**Survival of motor neuron-related-splicing factor 30 (SMNDC1), Homo sapiens (entries 1 to 232 of 697)**

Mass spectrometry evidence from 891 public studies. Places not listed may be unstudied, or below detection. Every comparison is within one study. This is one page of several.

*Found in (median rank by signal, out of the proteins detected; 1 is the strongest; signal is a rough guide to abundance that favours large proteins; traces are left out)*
- meningioma; no. 540 of 2100 (1 study)
- Flp-In 293 cells; no. 1100 of 7700 (1 study)
- HEK293 Flp-In cells; no. 1200 of 8400 (1 study)
- SNU-C5 cells (Homo sapiens with Escherichia coli); no. 1300 of 9100 (1 study)
- BT40 cells; no. 930 of 4600 (1 study)
- SNU-C5 cells; no. 1200 of 8000 (1 study)
- neurons; no. 1000 of 5800 (1 study)
- mammary xenograft tumor (Homo sapiens with Mus musculus); no. 1300 of 8100 (1 study)
- KM12L4a cells; no. 1100 of 5600 (1 study)
- mammary epithelial and breast cancer cell lines; no. 990 of 4300 (1 study)
- NCI-H929 cells; no. 1500 of 8500 (1 study)
- chorionic villus; no. 410 of 680 (1 study)
- double-positive cells; no. 1200 of 5800 (1 study)
- colon cancer cells; no. 1300 of 6100 (1 study)
- trophectoderm-like cells; no. 1500 of 8600 (1 study)
- pluripotent stem cells; no. 1200 of 5600 (1 study)
- H1975 cells; no. 920 of 3000 (1 study)
- HGEK-16 gingival keratinocytes (Homo sapiens with Aggregatibacter aphrophilus with Aggregatibacter actinomycetemcomitans); no. 970 of 3300 (1 study)
- HLE-B3 cells; no. 1200 of 4600 (1 study)
- iPSC-derived midbrain progenitor cells; no. 1400 of 6700 (1 study)
- HAP1 cells; no. 1500 of 7000 (12 studies, middle half 1400 to 1700)
- JJN-3 cells; no. 1600 of 8400 (1 study)
- SK-N-BE(2)-C cells; no. 1200 of 4700 (1 study)
- HCT-15 cells; no. 1400 of 5900 (2 studies, 800 to 1900)
- RD cells; no. 1600 of 7700 (2 studies, 1200 to 2000)
- hESC-derived organoids; no. 1500 of 7200 (1 study)
- HGEK-16 gingival keratinocytes; no. 1000 of 3100 (1 study)
- SW620 cells; no. 1500 of 6700 (4 studies, 1300 to 1700)
- HGEK-16 gingival keratinocytes (Homo sapiens with Aggregatibacter aphrophilus); no. 1000 of 3300 (1 study)
- SUP-T1 cells; no. 940 of 2700 (2 studies, 730 to 1200)
- VL-17A cells; no. 1400 of 6100 (1 study)
- Panc-1 cells; no. 1400 of 5900 (7 studies, 910 to 2300)
- BeWo b30 cells; no. 1200 of 4000 (1 study)
- Huh7 xenograft tumor (Homo sapiens with Mus musculus); no. 1300 of 4400 (1 study)
- RKO cells; no. 1400 of 5600 (8 studies, middle half 1100 to 1600)
- CCRF-CEM cells; no. 1100 of 3600 (1 study)
- cultured breast cell line; no. 1600 of 6900 (1 study)
- SEM cells; no. 1700 of 8100 (1 study)
- A549 cells (Homo sapiens with Simian adenovirus Y25 with Severe acute respiratory syndrome coronavirus 2); no. 1500 of 6400 (1 study)
- HGEK-16 gingival keratinocytes (Homo sapiens with Aggregatibacter actinomycetemcomitans); no. 1100 of 3300 (1 study)
- AMO-1 cells; no. 1200 of 3900 (2 studies, 860 to 1600)
- MV4-11 cells; no. 1600 of 6300 (6 studies, 1100 to 3000)
- T-ALL cells; no. 1700 of 7500 (1 study)
- HaCaT cells (Homo sapiens with Human alphaherpesvirus 1); no. 1500 of 5800 (1 study)
- BLM cells; no. 1700 of 7700 (1 study)
- blastocyst; no. 1500 of 5800 (1 study)
- H460 cells; no. 1400 of 4800 (2 studies, 830 to 1900)
- HPB-ALL cells; no. 1100 of 3200 (1 study)
- mobilized peripheral blood CD34+ cells; no. 1800 of 8300 (1 study)
- HSB-2 cells; no. 1100 of 3300 (1 study)
- A549-ACE2 cells (Homo sapiens with Severe acute respiratory syndrome coronavirus 2); no. 1500 of 5700 (3 studies, 1300 to 2000)
- hCMEC/D3 cells; no. 1500 of 5500 (2 studies, 1300 to 1600)
- U937 cells; no. 1500 of 5400 (6 studies, 1200 to 1900)
- OV231 cells; no. 1700 of 7200 (1 study)
- P12-ICHIKAWA cells; no. 1200 of 3300 (1 study)
- prostate cancer cells; no. 1800 of 8400 (2 studies, 1800 to 1900)
- neural progenitor cells; no. 1700 of 7300 (3 studies, 1200 to 1700)
- 293T cells (Homo sapiens with Severe acute respiratory syndrome coronavirus 2); no. 1800 of 7600 (1 study)
- SK-MEL-147 cells; no. 1800 of 8000 (1 study)
- leukemic stem/progenitor cells; no. 1800 of 7800 (1 study)
- HCT116 cells; no. 1500 of 5300 (33 studies, middle half 1400 to 1700)
- A549-ACE2 cells; no. 1500 of 5700 (3 studies, 1400 to 2200)
- ChiPS4 cells; no. 1300 of 3900 (1 study)
- telencephalic organoids; no. 1600 of 5900 (1 study)
- HaCaT cells; no. 1700 of 7100 (4 studies, 1400 to 2500)
- OVCAR-8 cells; no. 1600 of 6300 (2 studies, 1200 to 2100)
- PANC-1 and stellate cell co-culture; no. 970 of 2200 (1 study)
- Jurkat cells; no. 1600 of 5600 (19 studies, middle half 1300 to 1800)
- HEK293T cells; no. 1500 of 5400 (43 studies, middle half 1400 to 2200)
- LOUCY cells; no. 1300 of 3600 (1 study)
- neural stem cells; no. 1900 of 8400 (2 studies, 1500 to 2300)
- Merkel cell carcinoma xenograft tumor (Homo sapiens with Mus musculus); no. 2200 of 11000 (1 study)
- SK-N-BE(2) cells; no. 1700 of 6600 (2 studies, 1600 to 1800)
- NB4 cells; no. 1500 of 4900 (2 studies)
- AGS cells; no. 1500 of 5300 (3 studies, 1500 to 3500)
- lymphoma cell lines; no. 2000 of 9100 (1 study)
- SK-OV-3 cells; no. 1300 of 3900 (3 studies, 760 to 2300)
- CuFi-5 cells; no. 1300 of 3700 (1 study)
- SQ20B cells; no. 1200 of 3200 (1 study)
- MelJuSo cells; no. 1500 of 5000 (2 studies, 1400 to 1700)
- AML cells; no. 1700 of 6000 (3 studies, 1500 to 2000)
- neuroblastoma cells; no. 1300 of 3800 (1 study)
- CD4+ T cells; no. 1900 of 7700 (3 studies, 1600 to 2100)
- B-ALL cells; no. 930 of 1800 (1 study)
- Caki-1 cells; no. 1300 of 3400 (1 study)
- induced pluripotent stem cells; no. 1900 of 7300 (18 studies, middle half 1600 to 2200)
- ES-2 cells; no. 1500 of 4800 (1 study)
- HEK293 cells; no. 1700 of 6000 (46 studies, middle half 1300 to 2200)
- SCC-25 cells; no. 1200 of 3300 (1 study)
- memory T cells; no. 1600 of 5500 (1 study)
- GP2d cells; no. 1700 of 6200 (1 study)
- T-REx-293 cells; no. 1800 of 7100 (2 studies, 1500 to 2200)
- AML blasts; no. 1700 of 5800 (2 studies, 1000 to 2300)
- HMEC-1 cells; no. 1300 of 3300 (1 study)
- PEER cells; no. 1300 of 3400 (1 study)
- hematopoietic stem cells; no. 1300 of 3500 (1 study)
- Kasumi-1 cells; no. 1600 of 5200 (2 studies, 1500 to 1800)
- A1847 cells; no. 1500 of 4400 (1 study)
- HD-MB03 cells; no. 1500 of 4300 (2 studies, 1400 to 1600)
- HMC3 cells; no. 2000 of 8100 (2 studies, 1200 to 2800)
- A2780 cells; no. 1800 of 6100 (4 studies, 970 to 3000)
- KARPAS-45 cells; no. 1300 of 3400 (1 study)
- RC-K8 cells; no. 2000 of 7800 (1 study)
- MOLT-16 cells; no. 1300 of 3400 (1 study)
- OCI-AML2 cells; no. 1600 of 5200 (2 studies, 1300 to 2000)
- osteosarcoma cells; no. 1900 of 7100 (1 study)
- LS180 cells; no. 2400 of 11000 (1 study)
- MFM223 and MDA-MB-231 cells; no. 1900 of 6900 (1 study)
- THP-1 cells; no. 1700 of 5500 (14 studies, middle half 1400 to 2100)
- HL-60 cells; no. 1700 of 5500 (4 studies, 1100 to 2600)
- NCI-H1975 cells; no. 2000 of 7900 (1 study)
- lentoid bodies; no. 2100 of 8700 (1 study)
- KM12SM cells; no. 1900 of 6700 (1 study)
- A375 cells; no. 1800 of 6000 (13 studies, middle half 1500 to 2400)
- embryoid bodies; no. 2000 of 7200 (1 study)
- C-28/I2 cells; no. 1400 of 3800 (1 study)
- KYSE-270 cells; no. 2100 of 8300 (1 study)
- KM12C cells; no. 1900 of 6800 (1 study)
- CD8+ CAR-T cells; no. 1800 of 6400 (1 study)
- LUHMES cells; no. 1600 of 4700 (2 studies, 1200 to 2000)
- MCF10A cells; no. 1800 of 6300 (7 studies, 1200 to 2900)
- JSQ-3 cells; no. 1300 of 3300 (1 study)
- ALL-SIL cells; no. 1300 of 3300 (1 study)
- SW480 cells; no. 2000 of 6900 (7 studies, 1300 to 2500)
- frontal lobe; no. 1300 of 3000 (1 study)
- iPSC-derived neural cells; no. 2200 of 8300 (1 study)
- SET-2 cells; no. 1800 of 5900 (1 study)
- HBEC3-KT cells; no. 1600 of 4600 (1 study)
- A431 cells; no. 2100 of 7900 (3 studies, 2000 to 2200)
- Mono-Mac-6 cells; no. 1800 of 6000 (1 study)
- Panc 10.05 cells; no. 1800 of 5500 (1 study)
- OCI cells; no. 1300 of 2900 (1 study)
- SKM-1 cells; no. 1800 of 6000 (1 study)
- stem cell-derived islets; no. 1600 of 4700 (1 study)
- microglia; no. 2000 of 7200 (1 study)
- kidney organoids; no. 1500 of 3800 (2 studies, 880 to 2100)
- imBMEP-A cells; no. 1400 of 3500 (1 study)
- embryonic stem cells; no. 2000 of 7200 (5 studies, 1200 to 4300)
- IMR-90 cells; no. 2100 of 7500 (1 study)
- SK-N-BE(2) cells (Homo sapiens with Human alphaherpesvirus 3); no. 1800 of 5600 (1 study)
- SW480 and SW620 cells; no. 1500 of 3700 (1 study)
- HK-2 cells; no. 1600 of 4600 (2 studies, 1400 to 1900)
- NIH:OVCAR-3 cells; no. 1700 of 4900 (1 study)
- OV81.2 cells; no. 2100 of 7200 (1 study)
- MM.1S cells; no. 1800 of 5600 (8 studies, middle half 1500 to 2100)
- fibroblasts (Homo sapiens with Human betaherpesvirus 5); no. 2000 of 6900 (1 study)
- PLB-985 cells; no. 1900 of 5900 (1 study)
- COR-L24 cells; no. 2300 of 8500 (1 study)
- pancreatic cancer cell lines; no. 1500 of 3500 (1 study)
- RPMI-8226 cells; no. 1900 of 6200 (2 studies, 1500 to 2400)
- U1 cells (Homo sapiens with Human immunodeficiency virus 1); no. 2000 of 6400 (1 study)
- NALM-6 cells; no. 2200 of 8100 (1 study)
- HT-29 cells; no. 2100 of 7500 (5 studies, 1600 to 2600)
- T cells; no. 1700 of 4400 (5 studies, 860 to 2100)
- ACHN cells; no. 1500 of 3400 (1 study)
- Ramos cells; no. 1700 of 4500 (5 studies, 1100 to 2800)
- TIG-3 cells; no. 2000 of 6700 (1 study)
- HEL92.1.7 cells; no. 1900 of 5800 (1 study)
- NCI-H292 cells; no. 1900 of 6000 (1 study)
- naive T cells; no. 1800 of 5400 (1 study)
- MOLT-4 cells; no. 1900 of 5600 (2 studies)
- EOL-1 cells; no. 1900 of 5900 (1 study)
- MDA-MB-231 cells; no. 1800 of 4900 (31 studies, middle half 1600 to 2300)
- regulatory T cells; no. 1400 of 3100 (1 study)
- HT-1080 cells; no. 1800 of 5000 (5 studies, 1800 to 3700)
- KG-1a cells; no. 2000 of 6000 (1 study)
- HEL cells; no. 1900 of 5500 (1 study)
- SK-N-SH cells (Homo sapiens with Severe acute respiratory syndrome coronavirus 2); no. 1700 of 4600 (1 study)
- MIA PaCa-2 cells; no. 2000 of 6100 (9 studies, middle half 1800 to 2300)
- ovarian clear cell carcinoma cells; no. 2000 of 6100 (1 study)
- IGROV1 cells; no. 1800 of 5200 (1 study)
- 143B cells; no. 1700 of 4500 (1 study)
- 1321N1 cells; no. 2700 of 11000 (1 study)
- thymus; no. 1400 of 3100 (1 study)
- UT-7 cells; no. 2000 of 5900 (1 study)
- Flp-In T-REx 293 cells; no. 2400 of 8300 (1 study)
- SU.86.86 cells; no. 2300 of 7900 (1 study)
- DLD-1 cells; no. 1800 of 4600 (7 studies, 1400 to 2600)
- patient-derived glioblastoma cells; no. 1700 of 4100 (1 study)
- conventional CD4+ T cells; no. 1400 of 3000 (1 study)
- 293T cells; no. 1900 of 5400 (2 studies, 1800 to 2000)
- JHOC-5 cells; no. 2200 of 6900 (2 studies, 2100 to 2200)
- stem cell-derived cerebral organoids; no. 2000 of 5600 (1 study)
- WM-266-4 cells; no. 1300 of 2500 (1 study)
- iPSC-derived neuronal cells; no. 2300 of 7600 (1 study)
- PL-21 cells; no. 2000 of 5700 (1 study)
- skin tumor; no. 2100 of 6500 (1 study)
- MOLM-13 cells; no. 2300 of 7600 (2 studies, 2100 to 2500)
- NBL-S cells; no. 1600 of 3900 (1 study)
- MEL202 R625G-DEG cells; no. 2400 of 7900 (1 study)
- ECRF24 cells; no. 1500 of 3300 (1 study)
- T24 cells; no. 2300 of 7700 (2 studies, 1900 to 2800)
- 451Lu cells; no. 1700 of 4000 (1 study)
- BT-474 cells; no. 2000 of 5800 (4 studies, 1700 to 3700)
- SW48 cells; no. 1500 of 3400 (1 study)
- HK-2 cells (Homo sapiens with Severe acute respiratory syndrome coronavirus 2); no. 1800 of 4300 (1 study)
- A549 cells (Homo sapiens with Severe acute respiratory syndrome coronavirus 2); no. 1700 of 4100 (4 studies, 1700 to 3300)
- NT2-D1 cells; no. 1900 of 4800 (1 study)
- Ishikawa cells; no. 2000 of 5400 (2 studies, 1900 to 2100)
- OPM-2 cells; no. 2400 of 8100 (1 study)
- SUM159PT cells; no. 2000 of 5600 (5 studies, 1500 to 2800)
- K562 cells; no. 2100 of 6100 (21 studies, middle half 1300 to 2600)
- THP-1 macrophages; no. 2000 of 5500 (7 studies, 1700 to 3000)
- MM6 cells; no. 2100 of 5900 (1 study)
- luminal progenitor cells; no. 2100 of 5800 (1 study)
- SK-MEL-239 cells; no. 1900 of 4700 (1 study)
- OCI-AML5 cells; no. 2100 of 5900 (1 study)
- SIG-M5 cells; no. 2100 of 5800 (1 study)
- Huh7 cells; no. 2300 of 7300 (10 studies, middle half 1900 to 2700)
- DAOY cells; no. 2100 of 5900 (2 studies, 1200 to 3000)
- KG-1 cells; no. 2100 of 6000 (1 study)
- MEG-01 cells; no. 2300 of 7300 (2 studies, 2300 to 2400)
- CD4+CCR6+ T cells; no. 1900 of 5000 (1 study)
- KM12 cells; no. 2000 of 5500 (2 studies, 1800 to 2200)
- gastric cancer cell lines; no. 2400 of 7500 (1 study)
- peripheral blood leukemia cells; no. 2100 of 5600 (3 studies, 1900 to 2200)
- peripheral blood mononuclear cells; no. 2100 of 6100 (4 studies, 1200 to 2900)
- JeKo-1 cells; no. 2000 of 5500 (1 study)
- CD3+ T cells; no. 1500 of 3100 (1 study)
- KBM-7 cells; no. 2400 of 7500 (1 study)
- CD34+ hematopoietic stem/progenitor cells; no. 2300 of 7000 (1 study)
- HepG2 cells; no. 2300 of 7000 (16 studies, middle half 2000 to 2700)
- VCaP cells; no. 2200 of 6300 (2 studies, 2000 to 2400)
- AsPC-1 cells; no. 1800 of 4000 (3 studies, 1500 to 2300)
- CD8+ T cell clones; no. 1500 of 2800 (1 study)
- HSC-6 cells; no. 1600 of 3200 (1 study)
- skin fibroblasts; no. 2000 of 4900 (4 studies, 1000 to 3900)
- T2 cells; no. 1900 of 4700 (1 study)
- skin; no. 1900 of 4700 (3 studies, 980 to 2600)
- LM3 cells; no. 2100 of 5300 (1 study)
- A549-ACE2 cells (Homo sapiens with Severe acute respiratory syndrome-related coronavirus); no. 2100 of 5700 (1 study)
- Huh7 cells (Homo sapiens with Severe acute respiratory syndrome coronavirus 2); no. 2200 of 5900 (2 studies, 2100 to 2200)